## Serine/glycine-depleted versus control diet: sphingolipids in choroid/RPE of Phgdh heterozygous mice

Adult male mice lacking one copy of Phgdh were fed either a control amino acid diet or a diet lacking serine and glycine, and the choroid/RPE was profiled with a targeted sphingolipid panel. PHGDH catalyses the first step of de novo serine synthesis from the glycolytic intermediate 3-phosphoglycerate, so heterozygotes may rely more on dietary serine. Low serine lets serine palmitoyltransferase use alanine, producing 1-deoxysphingolipids.

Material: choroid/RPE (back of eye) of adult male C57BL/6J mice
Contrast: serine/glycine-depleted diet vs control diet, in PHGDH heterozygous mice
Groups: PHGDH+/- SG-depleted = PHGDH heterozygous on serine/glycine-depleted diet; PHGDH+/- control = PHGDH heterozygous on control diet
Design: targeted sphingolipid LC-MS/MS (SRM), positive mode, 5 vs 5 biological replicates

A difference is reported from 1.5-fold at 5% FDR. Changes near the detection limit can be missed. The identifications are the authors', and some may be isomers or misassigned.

Of 41 compounds tested, 4 were higher and none lower in “PHGDH+/- SG-depleted” than in “PHGDH+/- control”.

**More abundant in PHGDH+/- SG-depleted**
Cer 18:0;O/18:0: 3.5x, 5/5 agree; Cer 18:0;O/20:0: 3.3x, 5/5 agree; Cer 18:0;O/22:0: 2.7x, 5/5 agree; 1-Deoxysphinganine: 2.3x, 5/5 agree.

The increases are all deoxysphingolipids: 1-deoxysphinganine and the 18:0, 20:0 and 22:0 1-deoxydihydroceramides.